Effect of lowering serum from 10% to 3% on human SH-SY5Y neuroblastoma cells differentiated with retinoic acid for six days

SH-SY5Y neuroblastoma cells were differentiated with all-trans retinoic acid for six days in medium containing either 3% or 10% fetal bovine serum, and the two were compared. Serum supplies growth factors and lipoproteins, so lowering it limits cholesterol uptake and mitogenic signalling and is used to promote neuronal maturation.

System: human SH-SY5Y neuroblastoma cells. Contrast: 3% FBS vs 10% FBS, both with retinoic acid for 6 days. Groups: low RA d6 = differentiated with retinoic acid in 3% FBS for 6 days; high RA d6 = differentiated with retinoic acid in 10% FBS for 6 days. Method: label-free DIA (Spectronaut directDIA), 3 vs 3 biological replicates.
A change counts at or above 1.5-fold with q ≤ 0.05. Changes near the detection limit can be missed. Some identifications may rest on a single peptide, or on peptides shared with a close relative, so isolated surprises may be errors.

Of 5731 proteins compared, 9 were higher and 45 lower in “low RA d6” than in “high RA d6”.

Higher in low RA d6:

| symbol | accession | protein | factor | consistent replicates |
| --- | --- | --- | --- | --- |
| HMGCS1 | Q01581 | Hydroxymethylglutaryl-CoA synthase, cytoplasmic | 3.4× | 3/3 |
| PLIN2 | Q99541 | Perilipin-2 | 2.8× | 3/3 |
| ASS1 | P00966 | Argininosuccinate synthase | 2.2× | 3/3 |
| CRABP2 | P29373 | Cellular retinoic acid-binding protein 2 | 2.1× | 3/3 |
| IDI1 | Q13907 | Isopentenyl-diphosphate Delta-isomerase 1 | 2× | 3/3 |
| DDC | P20711 | Aromatic-L-amino-acid decarboxylase | 1.9× | 3/3 |
| FASN | P49327 | Fatty acid synthase | 1.8× | 3/3 |
| DACH1 | Q9UI36 | Dachshund homolog 1 | 1.8× | 3/3 |
| ACAT2 | Q9BWD1 | Acetyl-CoA acetyltransferase, cytosolic | 1.6× | 3/3 |

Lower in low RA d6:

| symbol | accession | protein name | factor | consistent replicates |
| --- | --- | --- | --- | --- |
| AHNAK | Q09666 | Neuroblast differentiation-associated protein AHNAK | 3.9× | 3/3 |
| NNMT | P40261 | Nicotinamide N-methyltransferase | 3.4× | 3/3 |
| MAP1LC3B2/MAP1LC3B | A6NCE7 | Microtubule-associated protein 1 light chain 3 beta 2 | 3.3× | 2/2 |
| VIP | P01282 | VIP peptides | 2.9× | 3/3 |
| GPX4 | P36969 | Phospholipid hydroperoxide glutathione peroxidase GPX4 | 2.7× | 3/3 |
| VIM | P08670 | Vimentin | 2.6× | 3/3 |
| ANXA2 | P07355 | Annexin A2 | 2.4× | 3/3 |
| MVP | Q14764 | Major vault protein | 2.3× | 3/3 |
| APOE | P02649 | Apolipoprotein E | 2.3× | 3/3 |
| HLA-A | P04439 | HLA class I histocompatibility antigen, A alpha chain | 2.3× | 3/3 |
| NT5E | P21589 | 5'-nucleotidase | 2.2× | 3/3 |
| GPX1 | P07203 | Glutathione peroxidase 1 | 2.1× | 3/3 |
| PRKCA | P17252 | Protein kinase C alpha type | 2× | 3/3 |
| SYNPO2 | Q9UMS6 | Synaptopodin-2 | 1.8× | 3/3 |
| FLNB | O75369 | Filamin-B | 1.8× | 3/3 |
| MRC2 | Q9UBG0 | C-type mannose receptor 2 | 1.7× | 3/3 |
| LMNA | P02545 | Prelamin-A/C | 1.7× | 3/3 |
| GDF15 | Q99988 | Growth/differentiation factor 15 | 1.5× | 3/3 |

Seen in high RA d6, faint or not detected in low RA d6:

| gene | protein id | description | replicates detected |
| --- | --- | --- | --- |
| ARL6IP6 | Q8N6S5 | ADP-ribosylation factor-like protein 6-interacting protein 6 | 3/3 |
| TTC38 | Q5R3I4 | Tetratricopeptide repeat protein 38 | 3/3 |
| COA1 | Q9GZY4 | Cytochrome c oxidase assembly factor 1 homolog | 3/3 |
| GRK3 | P35626 | G protein-coupled receptor kinase 3 | 3/3 |
| STARD3 | Q14849 | StAR-related lipid transfer protein 3 | 3/3 |
| NGLY1 | Q96IV0 | Peptide-N(4)-(N-acetyl-beta-glucosaminyl)asparagine amidase | 3/3 |
| MFSD10 | Q14728 | Major facilitator superfamily domain-containing protein 10 | 3/3 |
| SPP1 | P10451 | Osteopontin | 3/3 |
| METTL5 | Q9NRN9 | rRNA N(6)-adenosine-methyltransferase METTL5 | 3/3 |
| SLC38A9 | Q8NBW4 | Neutral amino acid transporter 9 | 3/3 |
| MICU2 | Q8IYU8 | Calcium uptake protein 2, mitochondrial | 3/3 |
| CDK12 | Q9NYV4 | Cyclin-dependent kinase 12 | 3/3 |
| SUZ12 | Q15022 | Polycomb protein SUZ12 | 3/3 |
| RBPMS | Q93062 | RNA-binding protein with multiple splicing | 3/3 |
| SERPINB8 | P50452 | Serpin B8 | 3/3 |
| GPR180 | Q86V85 | Integral membrane protein GPR180 | 3/3 |
| KIF26A | Q9ULI4 | Kinesin-like protein KIF26A | 3/3 |
| PKP4/CTNND2 | Q99569 | Plakophilin-4 | 3/3 |
| CAND2 | O75155 | Cullin-associated NEDD8-dissociated protein 2 | 3/3 |
| DENND6A | Q8IWF6 | Protein DENND6A | 3/3 |
| CEP85 | Q6P2H3 | Centrosomal protein of 85 kDa | 3/3 |
| ABRACL | Q9P1F3 | Costars family protein ABRACL | 3/3 |
| LGR5 | O75473 | Leucine-rich repeat-containing G-protein coupled receptor 5 | 3/3 |
| UBAP1 | Q9NZ09 | Ubiquitin-associated protein 1 | 3/3 |
| FDX2 | Q6P4F2 | Ferredoxin-2, mitochondrial | 3/3 |
| IL13RA2 | Q14627 | Interleukin-13 receptor subunit alpha-2 | 3/3 |
| ZDHHC21 | Q8IVQ6 | Palmitoyltransferase ZDHHC21 | 3/3 |

Enzymes of cholesterol and fatty acid synthesis (HMGCS1, IDI1, ACAT2, FASN) and the lipid droplet protein perilipin-2 are higher in low serum, a typical response to reduced lipoprotein supply; the dopamine-synthesis enzyme DDC is also higher. Vimentin, annexin A2 and AHNAK are lower, along with secreted proteins such as APOE.